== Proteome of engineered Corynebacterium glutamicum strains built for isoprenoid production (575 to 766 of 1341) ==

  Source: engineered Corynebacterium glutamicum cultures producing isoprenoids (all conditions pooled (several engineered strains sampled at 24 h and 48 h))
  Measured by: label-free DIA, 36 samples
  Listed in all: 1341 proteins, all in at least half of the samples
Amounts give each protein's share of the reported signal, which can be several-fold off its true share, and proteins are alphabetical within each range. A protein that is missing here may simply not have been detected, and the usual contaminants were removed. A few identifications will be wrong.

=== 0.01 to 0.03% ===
gene,protein_id,description
ackA,A4QHF4,Acetate kinase
apt,A4QEM8,Adenine phosphoribosyltransferase
aroC,A4QEJ8,Chorismate synthase
aroQ,A4QB64,3-dehydroquinate dehydratase
atpC,A4QDH4,ATP synthase epsilon chain
cgR_0038,A4Q9V6,Uncharacterized protein
cgR_0047,A4Q9W5,Uncharacterized protein
cgR_0059,A4Q9X7,FHA domain-containing protein
cgR_0113,A4QA31,Uncharacterized protein
cgR_0173,A4QA88,Uncharacterized protein
cgR_0230,A4QAE6,Abhydrolase_3 domain-containing protein
cgR_0273,A4QAJ0,Uncharacterized protein
cgR_0278,A4QAJ5,Glyoxalase-like_dom domain-containing protein
cgR_0281,A4QAJ8,Aminotran_5 domain-containing protein
cgR_0402,A4QAW9,Glyco_hydro_3 domain-containing protein
cgR_0405,A4QAX2,Uncharacterized protein
cgR_0441,A4QB08,Cys-tRNA(Pro)/Cys-tRNA(Cys) deacylase
cgR_0445,A4QB12,4Fe-4S ferredoxin-type domain-containing protein
cgR_0451,A4QB18,Uncharacterized protein
cgR_0476,A4QB43,Uncharacterized protein
cgR_0480,A4QB47,Ppx-GppA domain-containing protein
cgR_0501,A4QB72,Delta-aminolevulinic acid dehydratase
cgR_0506,A4QB77,Coproporphyrinogen III oxidase
cgR_0519,A4QB90,Uncharacterized protein
cgR_0604,A4QBH6,AcetylCoA_hyd_C domain-containing protein
cgR_0624,A4QBJ8,Aldo_ket_red domain-containing protein
cgR_0707,A4QBT1,tRNA threonylcarbamoyladenosine biosynthesis protein TsaE
cgR_0752,A4QBX7,ABC transporter domain-containing protein
cgR_0757,A4QBY2,Diphtheria toxin repressor
cgR_0785,A4QC10,FAD-binding FR-type domain-containing protein
cgR_0806,A4QC31,Uncharacterized protein
cgR_0839,A4QC64,Uncharacterized protein
cgR_0848,A4QC73,Uncharacterized protein
cgR_0849,A4QC74,Uncharacterized protein
cgR_0851,A4QC76,NTP_transferase domain-containing protein
cgR_0880,A4QCA6,Uncharacterized protein
cgR_0894,A4QCC0,Uncharacterized protein
cgR_0904,A4QCD1,Histidinol-phosphatase
cgR_0908,A4QCD5,Cell division protein FtsX
cgR_0910,A4QCD7,Uncharacterized protein
cgR_0916,A4QCE3,ABC transporter domain-containing protein
cgR_0945,A4QCH2,Uncharacterized protein
cgR_0969,A4QCJ7,ATP-dependent DNA helicase
cgR_0979,A4QCK7,DUF294_C domain-containing protein
cgR_0995,A4QCM4,UTP--glucose-1-phosphate uridylyltransferase
cgR_0996,A4QCM5,Molybdopterin molybdenumtransferase
cgR_1162,A4QD43,Uncharacterized protein
cgR_1182,A4QD63,SBP_bac_5 domain-containing protein
cgR_1186,A4QD67,Aminotran_1_2 domain-containing protein
cgR_1192,A4QD73,M20_dimer domain-containing protein
cgR_1193,A4QD74,Cytokinin riboside 5'-monophosphate phosphoribohydrolase
cgR_1200,A4QD81,Uncharacterized protein
cgR_1219,A4QDA0,Uncharacterized protein
cgR_1233,A4QDB5,Uncharacterized protein
cgR_1248,A4QDD0,Metallophos domain-containing protein
cgR_1268,A4QDF0,Nitrate reductase (quinone)
cgR_1304,A4QDI8,ABC transporter domain-containing protein
cgR_1309,A4QDJ3,Cysteine desulfurase
cgR_1318,A4QDK2,Uncharacterized protein
cgR_1320,A4QDK4,Exonuclease domain-containing protein
cgR_1322,A4QDK6,ACT domain-containing protein
cgR_1325,A4QDK9,FAD-binding FR-type domain-containing protein
cgR_1363,A4QDP8,Uncharacterized protein
cgR_1389,A4QDS7,Uncharacterized protein
cgR_1392,A4QDT1,Nudix hydrolase domain-containing protein
cgR_1429,A4QDW8,IU_nuc_hydro domain-containing protein
cgR_1439,A4QDX8,Lactamase_B domain-containing protein
cgR_1451,A4QIF5,SpoU_sub_bind domain-containing protein
cgR_1471,A4QE03,Uncharacterized protein
cgR_1487,A4QE19,Pseudouridine synthase
cgR_1499,A4QIG2,Hydrolase_4 domain-containing protein
cgR_1507,A4QE33,Uncharacterized protein
cgR_1515,A4QE41,Methyltransf_25 domain-containing protein
cgR_1537,A4QE63,YceI domain-containing protein
cgR_1540,A4QE66,Glyco_trans_2-like domain-containing protein
cgR_1549,A4QE75,Uncharacterized protein
cgR_1556,A4QE82,Uncharacterized protein
cgR_1558,A4QE84,tRNA (adenine(58)-N(1))-methyltransferase TrmI
cgR_1566,A4QE92,Uncharacterized protein
cgR_1585,A4QEB1,N-acetyltransferase domain-containing protein
cgR_1586,A4QEB2,Uncharacterized protein
cgR_1604,A4QED0,UPF0210 protein cgR_1604
cgR_1611,A4QED7,NifU_N domain-containing protein
cgR_1620,A4QEE6,Uncharacterized protein
cgR_1665,A4QEJ1,Uncharacterized protein
cgR_1691,A4QEL8,FMN_red domain-containing protein
cgR_1727,A4QEQ5,Peptide-methionine (R)-S-oxide reductase
cgR_1735,A4QER3,Uncharacterized protein
cgR_1737,A4QER5,Uncharacterized protein
cgR_1739,A4QER7,Uncharacterized protein
cgR_1745,A4QES3,Uncharacterized protein
cgR_1755,A4QET3,HTH lysR-type domain-containing protein
cgR_1757,A4QET5,Uncharacterized protein
cgR_1771,A4QEU9,Uncharacterized protein
cgR_1806,A4QEY4,IU_nuc_hydro domain-containing protein
cgR_1826,A4QF04,AAA domain-containing protein
cgR_1832,A4QF10,Uncharacterized protein
cgR_1834,A4QF12,Uncharacterized protein
cgR_1951,A4QFD1,Uncharacterized protein
cgR_2000,A4QFI1,BRCT domain-containing protein
cgR_2054,A4QFN7,Uncharacterized protein
cgR_2066,A4QFP9,PlsC domain-containing protein
cgR_2078,A4QFR2,Fe-S_biosyn domain-containing protein
cgR_2079,A4QFR3,Uncharacterized protein
cgR_2091,A4QFS5,RCK C-terminal domain-containing protein
cgR_2092,A4QFS6,Uncharacterized protein
cgR_2106,A4QFU0,Glutamine synthetase
cgR_2111,A4QFU5,RNB domain-containing protein
cgR_2114,A4QFU9,GTP cyclohydrolase 1 type 2 homolog
cgR_2115,A4QFV0,Uncharacterized protein
cgR_2138,A4QFX4,Uncharacterized protein
cgR_2142,A4QFX8,Uncharacterized protein
cgR_2157,A4QFZ3,
cgR_2173,A4QG09,Peptidase_M3 domain-containing protein
cgR_2254,A4QG92,N-acetyltransferase domain-containing protein
cgR_2257,A4QG95,Uncharacterized protein
cgR_2274,A4QGB2,Uncharacterized protein
cgR_2367,A4QGK7,Uncharacterized protein
cgR_2383,A4QGM4,Uncharacterized protein
cgR_2400,A4QGP2,Isochorismatase domain-containing protein
cgR_2401,A4QGP3,Uncharacterized protein
cgR_2413,A4QGQ5,dITP/XTP pyrophosphatase
cgR_2419,A4QGR1,HTH marR-type domain-containing protein
cgR_2464,A4QGV8,HTH luxR-type domain-containing protein
cgR_2485,A4QGY0,Uncharacterized protein
cgR_2489,A4QGY4,Uncharacterized protein
cgR_2498,A4QGZ3,Uncharacterized protein
cgR_2530,A4QH25,Uncharacterized protein
cgR_2533,A4QH28,Trehalose 6-phosphate phosphatase
cgR_2576,A4QH72,DUF4236 domain-containing protein
cgR_2589,A4QH87,Pantoate--beta-alanine ligase (AMP-forming)
cgR_2591,A4QH89,Uncharacterized protein
cgR_2612,A4QHB0,Rhodanese domain-containing protein
cgR_2624,A4QHC2,Uncharacterized protein
cgR_2627,A4QHC5,VWFA domain-containing protein
cgR_2638,A4QHD7,Uncharacterized protein
cgR_2640,A4QHD9,LytR_C domain-containing protein
cgR_2644,A4QHE3,Exodeoxyribonuclease III
cgR_2650,A4QHE9,ABC transporter domain-containing protein
cgR_2679,A4QHH8,Bac_luciferase domain-containing protein
cgR_2729,A4QHN0,Uncharacterized protein
cgR_2736,A4QHN7,UDP-glucose 6-dehydrogenase
cgR_2776,A4QHS9,GLF domain-containing protein
cgR_2780,A4QHT3,PlsC domain-containing protein
cgR_2782,A4QHT5,HTH gntR-type domain-containing protein
cgR_2816,A4QHW9,HTH gntR-type domain-containing protein
cgR_2819,A4QHX2,FMN hydroxy acid dehydrogenase domain-containing protein
cgR_2850,A4QI03,HTH tetR-type domain-containing protein
cgR_2875,A4QI29,Peptidoglycan glycosyltransferase
cgR_2888,A4QI42,Ferritin domain-containing protein
cgR_2924,A4QI80,ABC transporter domain-containing protein
clpX,A4QGA7,ATP-dependent Clp protease ATP-binding subunit ClpX
cobB,A4QBY4,NAD-dependent protein deacylase
ddl,A4QDT4,D-alanine--D-alanine ligase
def,A4QHE1,Peptide deformylase
disA,A4QH66,DNA integrity scanning protein DisA
dut,A4QER2,Deoxyuridine 5'-triphosphate nucleotidohydrolase
ftsE,A4QCD4,Cell division ATP-binding protein FtsE
glmU,A4QCS3,Bifunctional protein GlmU
gmk,A4QEI1,Guanylate kinase
hemL,A4QB78,"Glutamate-1-semialdehyde 2,1-aminomutase"
idi,A4QG13,Isopentenyl-diphosphate Delta-isomerase
ispE,A4QCP1,4-diphosphocytidyl-2-C-methyl-D-erythritol kinase
larC,A4QGM2,"Pyridinium-3,5-bisthiocarboxylic acid mononucleotide nickel insertion protein"
lepA,A0A0B6VML9,Elongation factor 4
lipA,A4QFS3,Lipoyl synthase
lysA,A4QDE2,Diaminopimelate decarboxylase
menB,A4QBD7,"1,4-dihydroxy-2-naphthoyl-CoA synthase"
mfd,A4QCT9,Transcription-repair-coupling factor
mshB,A4QD64,1D-myo-inositol 2-acetamido-2-deoxy-alpha-D-glucopyranoside deacetylase
mshC,A4QEA0,L-cysteine:1D-myo-inositol 2-amino-2-deoxy-alpha-D-glucopyranoside ligase
msrA,A4QHY3,Peptide methionine sulfoxide reductase MsrA
murT,A4QAN8,Lipid II isoglutaminyl synthase (glutamine-hydrolyzing) subunit MurT
nucS,A4QDH7,Endonuclease NucS
nusG,A4QBE9,Transcription termination/antitermination protein NusG
orn,A4QGM5,Oligoribonuclease
purU,A4QB23,Formyltetrahydrofolate deformylase
rlmN,A4QF26,Probable dual-specificity RNA methyltransferase RlmN
rnc,A4QFE0,Ribonuclease 3
rph,A4QGQ6,Ribonuclease PH
rpmE2,A4QCL4,Large ribosomal subunit protein bL31B
rpoZ,A4QEI0,DNA-directed RNA polymerase subunit omega
rsmG,A4QIE3,Ribosomal RNA small subunit methyltransferase G
rsmH,A4QFN1,Ribosomal RNA small subunit methyltransferase H
sepF,A4QFL7,Cell division protein SepF
thyA,A4QCI7,Thymidylate synthase
tmk,A4QC88,Thymidylate kinase
trhO,A4QI35,tRNA uridine(34) hydroxylase
trpD,A4QI74,Anthranilate phosphoribosyltransferase
ureC,A4QA23,Urease subunit alpha
uvrA,A4QDX9,UvrABC system protein A
whiA,A4QEG3,Probable cell division protein WhiA